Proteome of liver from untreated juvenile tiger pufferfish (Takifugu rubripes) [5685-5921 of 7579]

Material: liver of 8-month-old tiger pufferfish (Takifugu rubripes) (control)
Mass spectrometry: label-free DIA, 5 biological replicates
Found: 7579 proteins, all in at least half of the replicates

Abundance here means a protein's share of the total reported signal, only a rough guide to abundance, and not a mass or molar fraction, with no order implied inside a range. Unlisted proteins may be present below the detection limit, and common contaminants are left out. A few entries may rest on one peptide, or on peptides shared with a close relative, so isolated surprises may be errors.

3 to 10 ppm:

| gene or accession | name |
| --- | --- |
| A0A3B5JWT8 | Uncharacterized protein |
| A0A3B5JYQ9 | MICOS complex subunit |
| A0A3B5K1J8 | Fatty acyl-CoA reductase |
| A0A3B5K6W8 | QKI, KH domain containing, RNA binding 2 |
| A0A3B5K9W2 | Lipoyltransferase 1 |
| A0A3B5KCC2 | GDP-mannose 4,6-dehydratase |
| A0A3B5KEJ4 | EMI domain-containing protein |
| A0A674MEC1 | Impact RWD domain protein |
| A0A674MI31 | Lysine (K)-specific demethylase 4A, genome duplicate a |
| A0A674MIF1 | CCR4-NOT transcription complex, subunit 2 |
| A0A674MJH2 | Probable ATP-dependent RNA helicase DDX52 |
| A0A674MLF4 | Rab proteins geranylgeranyltransferase component A |
| A0A674MLN7 | Dynein, cytoplasmic 1, intermediate chain 2b |
| A0A674MLR1 | Synaptic plasticity regulator PANTS |
| A0A674MM61 | Family with sequence similarity 135 member A |
| A0A674MMK2 | Protein N-terminal glutamine amidohydrolase |
| A0A674MML9 | Neogenin 1b |
| A0A674MNY0 | Leucine rich repeat containing 1 |
| A0A674MUX3 | AarF domain-containing protein kinase 1 |
| A0A674MVW0 | Poly(U) binding splicing factor 60 |
| A0A674MW72 | NACHT domain-containing protein |
| A0A674N2V7 | GULP PTB domain containing engulfment adaptor 1a |
| A0A674N6Y7 | Transportin 2 (importin 3, karyopherin beta 2b) |
| A0A674NB59 | non-specific serine/threonine protein kinase |
| A0A674NCR3 | Syndecan |
| A0A674NFK6 | Phosphatidylinositol-3,5-bisphosphate 3-phosphatase MTMR2 |
| A0A674NJD7 | Peptidase M60 domain-containing protein |
| A0A674NJJ3 | Desmin b |
| A0A674NNT8 | NACHT LRR and PYD domain-containing protein |
| A0A674NSI0 | Immunoglobulin heavy variable 6-1 |
| A0A674PEG4 | Ankyrin repeat domain 52a |
| A0A6D2XD60 | Rap guanine nucleotide exchange factor (GEF) 1b |
| ACTA2 | Actin alpha 2, smooth muscle |
| agrn | Agrin |
| ANK2 | Ankyrin 2 |
| arfip1 | ADP-ribosylation factor interacting protein 1 (arfaptin 1) |
| ARSB | Arylsulfatase B |
| ATP1A3 | Sodium/potassium-transporting ATPase subunit alpha |
| bcr | BCR activator of RhoGEF and GTPase |
| c11h3orf33 | Chromosome 11 C3orf33 homolog |
| CACNA2D1 | Calcium voltage-gated channel auxiliary subunit alpha2delta 1 |
| CAMSAP3 | Calmodulin regulated spectrin associated protein family member 3 |
| CASKIN1 | CASK interacting protein 1 |
| CDK17 | Protein kinase domain-containing protein |
| cfap58 | Cilia and flagella associated protein 58 |
| cfdp1 | Craniofacial development protein 1 |
| CLCN3 | Chloride channel protein |
| CLCN5 | Chloride channel protein |
| cnep1r1 | Nuclear envelope phosphatase-regulatory subunit 1 |
| COIII | Cytochrome c oxidase subunit 3 |
| cript | Cysteine-rich PDZ-binding protein |
| CTIF | Cap binding complex dependent translation initiation factor |
| DDHD1 | DDHD domain containing 1 |
| DENND1A | DENN/MADD domain containing 1A |
| DEPDC5 | DEP domain containing 5, GATOR1 subcomplex subunit |
| dhdds | Alkyl transferase |
| DHX40 | DEAH-box helicase 40 |
| dnajc9 | DnaJ heat shock protein family (Hsp40) member C9 |
| DOCK6 | Dedicator of cytokinesis protein 7-like |
| EEF1AKMT2 | EEF1A lysine methyltransferase 2 |
| EPB41L4B | Band 4.1-like protein 5 |
| exosc6 | Exosome component 6 |
| fam126a | Family with sequence similarity 126 member A |
| FIG4 | FIG4 phosphoinositide 5-phosphatase |
| fnbp4 | Formin binding protein 4 |
| Furu-I103 | MHC class Ia (Heavy chain) |
| git1 | GIT ArfGAP 1 |
| GLS | glutaminase |
| gpat4 | 1-acylglycerol-3-phosphate O-acyltransferase 9, like |
| gpatch11 | G patch domain-containing protein 11 |
| GPR108 | Protein GPR108-like |
| gskip | GSK3B interacting protein |
| guk1 | guanylate kinase |
| H2S269 | Eukaryotic translation initiation factor 2-alpha kinase 2 |
| H2SVG6 | Coiled-coil domain containing 126 |
| H2SXV0 | tRNA (32-2'-O)-methyltransferase regulator THADA |
| H2THU2 | Discs, large (Drosophila) homolog-associated protein 4a |
| H2TX76 | DnaJ heat shock protein family (Hsp40) member C21 |
| H2V7L9 | Leucine rich repeat containing 15 |
| hat1 | Histone acetyltransferase type B catalytic subunit |
| helz | Helicase with zinc finger |
| HLTF | Helicase like transcription factor |
| hnrnpl | Heterogeneous nuclear ribonucleoprotein L |
| hopx | Homeodomain-only protein |
| igsf3 | Immunoglobulin superfamily member 3 |
| ikbkb | IkappaB kinase |
| inpp4a | phosphatidylinositol-3,4-bisphosphate 4-phosphatase |
| inppl1 | phosphatidylinositol-3,4,5-trisphosphate 5-phosphatase |
| INTS4 | Integrator complex subunit 4 |
| ITGA6 | Integrin subunit alpha 6 |
| ITPR2 | Inositol 1,4,5-trisphosphate receptor |
| kank3 | KN motif and ankyrin repeat domains 3 |
| kat8 | Histone acetyltransferase |
| kdm6a | [histone H3]-trimethyl-L-lysine(27) demethylase |
| KIAA0319L | KIAA0319 like |
| KIDINS220 | Kinase D interacting substrate 220 |
| kifbp | KIF-binding protein |
| lman2l | Lectin, mannose binding 2 like |
| LOC101061216 | Carboxyl-terminal PDZ ligand of neuronal nitric oxide synthase protein-like |
| LOC101061475 | E3 ubiquitin-protein ligase |
| LOC101062159 | Protein yippee-like |
| LOC101062443 | Plexin-A1 |
| LOC101062574 | Fibrillin-2 |
| LOC101063702 | Rab11 family-interacting protein 1-like |
| LOC101063840 | Protein FAM189B-like |
| LOC101063908 | Methyl-CpG-binding domain protein 3-like |
| LOC101064566 | Neuferricin |
| LOC101064651 | Tetraspanin |
| LOC101064932 | Lamina-associated polypeptide 2, isoforms beta/gamma-like |
| LOC101065546 | Outer mitochondrial transmembrane helix translocase |
| LOC101065974 | Transmembrane protein 88 |
| LOC101066672 | non-specific serine/threonine protein kinase |
| LOC101066924 | Probable hydrolase PNKD |
| LOC101066969 | Transducin beta like 1 X-linked receptor 1 |
| LOC101067140 | Cytohesin-1-like |
| LOC101068778 | Tyrosine-protein kinase |
| LOC101068812 | Uncharacterized LOC101068812 |
| LOC101069468 | Low-density lipoprotein receptor-related protein 5-like |
| LOC101070408 | Deoxyribonuclease-1-like 1 |
| LOC101071669 | hypoxia-inducible factor-proline dioxygenase |
| LOC101072115 | Nuclear receptor subfamily 2 group C member 1-A |
| LOC101072295 | Nuclear VCP like |
| LOC101072518 | Sphingolipid delta(4)-desaturase DES1 |
| LOC101073034 | Flavin reductase (NADPH)-like |
| LOC101073582 | Bile acid receptor-like |
| LOC101073769 | Kinesin-like protein |
| LOC101074180 | Deoxyhypusine synthase-like |
| LOC101074266 | Cystic fibrosis transmembrane conductance regulator |
| LOC101074460 | receptor protein-tyrosine kinase |
| LOC101074648 | FERM domain-containing protein 8 |
| LOC101075312 | Zinc finger protein 687b-like |
| LOC101075325 | CD97 antigen-like |
| LOC101076691 | Bcl-2-like protein 1 |
| LOC101076812 | Transferrin receptor protein 1 |
| LOC101077796 | Procollagen C-endopeptidase enhancer 2 |
| LOC101077900 | Transmembrane protein 230 |
| LOC101078460 | Brain-specific angiogenesis inhibitor 1-associated protein 2-like protein 1 |
| LOC101078642 | Microtubule-associated protein futsch-like |
| LOC101079967 | E2 ubiquitin-conjugating enzyme |
| LOC101080063 | Alcohol dehydrogenase class-3-like |
| LOC101080132 | Calcium/calmodulin-dependent protein kinase kinase 1-like |
| LOC105417217 | Protein rapunzel-like |
| LOC105417645 | Zinc finger protein 638-like |
| LOC105419859 | Si:dkey-219c3.2 |
| LOC115250372 | U4/U6 small nuclear ribonucleoprotein Prp3 |
| LOC115251561 | Transcobalamin-1-like |
| LOC115253067 | Gap junction protein |
| lyar | Ly1 antibody reactive |
| maco1 | Macoilin |
| maea | E3 ubiquitin-protein transferase MAEA |
| mapt | Microtubule-associated protein |
| mblac1 | Metallo-beta-lactamase domain-containing protein 1 |
| MED1 | Mediator of RNA polymerase II transcription subunit 1 |
| med24 | Mediator of RNA polymerase II transcription subunit 24 |
| med27 | Mediator complex subunit 27 |
| MED4 | Mediator of RNA polymerase II transcription subunit 4 |
| mertk | receptor protein-tyrosine kinase |
| MFSD1 | Lysosomal dipeptide transporter MFSD1 |
| MGAT3 | Beta-1,4-mannosyl-glycoprotein 4-beta-N-acetylglucosaminyltransferase |
| miga2 | Mitoguardin 2 |
| mtmr7 | Myotubularin related protein 7 |
| MYORG | Myogenesis-regulating glycosidase-like |
| naa40 | N-alpha-acetyltransferase 40 |
| nbn | Nibrin |
| ncor1 | Nuclear receptor corepressor 1 |
| ndufa11 | NADH dehydrogenase [ubiquinone] 1 alpha subcomplex subunit 11 |
| ninj1 | Ninjurin 1 |
| nit1 | Nitrilase 1 |
| nkiras1 | NFKB inhibitor interacting Ras like 1 |
| nrbf2 | Nuclear receptor binding factor 2 |
| NRP1 | Neuropilin-1a-like |
| NT5C3B | 5'-nucleotidase |
| ntmt1 | protein N-terminal methyltransferase |
| O73807 | Extended synaptotagmin-like protein 1a |
| pdcl | Phosducin like |
| pdlim3 | PDZ and LIM domain protein 3 |
| pdlim7 | PDZ and LIM domain protein 7 |
| per1 | Period circadian regulator 1 |
| pex1 | Peroxisomal ATPase PEX1 |
| pex16 | Peroxisomal membrane protein PEX16 |
| pgm2l1 | Phosphoglucomutase 2 like 1 |
| PHIP | Pleckstrin homology domain interacting protein |
| pigq | Phosphatidylinositol glycan anchor biosynthesis class Q |
| pih1d1 | PIH1 domain-containing protein 1 |
| PIK3CA | phosphatidylinositol-4,5-bisphosphate 3-kinase |
| plcg1 | 1-phosphatidylinositol 4,5-bisphosphate phosphodiesterase gamma |
| PLEKHA1 | Pleckstrin homology domain-containing family A member 1 |
| PNPLA2 | Patatin-like phospholipase domain containing 2 |
| pold2 | DNA polymerase delta subunit 2 |
| polg2 | Polymerase (DNA directed), gamma 2, accessory subunit |
| POLR3D | RNA polymerase III subunit D |
| polr3e | Polymerase (RNA) III (DNA directed) polypeptide E |
| PPIL3 | Peptidyl-prolyl cis-trans isomerase |
| PRORP | Mitochondrial ribonuclease P catalytic subunit |
| psen2 | Presenilin |
| PTPRK | protein-tyrosine-phosphatase |
| rab3ab | Ras-related protein Rab-3 |
| RERE | Arginine-glutamic acid dipeptide repeats |
| rnf2 | E3 ubiquitin-protein ligase RING2 |
| sfxn5 | Sidoreflexin |
| sgsm3 | RUN and TBC1 domain-containing protein 3 |
| shc2 | SHC adaptor protein 2 |
| sil1 | Nucleotide exchange factor SIL1 |
| sin3b | SIN3 transcription regulator family member Aa |
| SIPA1 | Signal-induced proliferation-associated 1-like protein 1 |
| SLC12A6 | Solute carrier family 12 member 6 |
| SLC25A34 | Solute carrier family 25 member 34 |
| slc35a2 | Solute carrier family 35 member A2 |
| smg1 | non-specific serine/threonine protein kinase |
| Snx11 | Sorting nexin 11 |
| sos2 | SOS Ras/Rho guanine nucleotide exchange factor 2 |
| SQV7-like | Solute carrier family 35 member D2 |
| srrd | SRR1 domain containing |
| stk11 | non-specific serine/threonine protein kinase |
| supt4h1 | Transcription elongation factor SPT4 |
| taf1 | Transcription initiation factor TFIID subunit |
| taf3 | TATA-box binding protein associated factor 3 |
| taf7l | TATA-box binding protein associated factor 7 like |
| TBC1D22B | TBC1 domain family member 22A |
| tmem147 | BOS complex subunit TMEM147 |
| TMEM62 | Transmembrane protein 62 |
| tns3 | Tensin 3 |
| tp53inp2 | Tumor protein p53 inducible nuclear protein 2 |
| tpk1 | Thiamine pyrophosphokinase |
| traf7 | TNF receptor associated factor 7 |
| trim65 | Tripartite motif containing 65 |
| TRMT1L | TRMT1-like protein |
| trpm5 | Transient receptor potential cation channel, subfamily M, member 5 |
| tspo | Translocator protein |
| ubr5 | Ubiquitin protein ligase E3 component n-recognin 5 |
| vamp5 | Vesicle-associated membrane protein 5 |
| WIPF2 | WAS/WASL interacting protein family, member 2a |
| yipf4 | Protein YIPF |
| YTHDC2 | YTH domain containing 2 |
| YWHAG | 14-3-3 protein gamma-B |
| ZC3H4 | Zinc finger CCCH-type containing 4 |
| znhit2 | Zinc finger HIT-type containing 2 |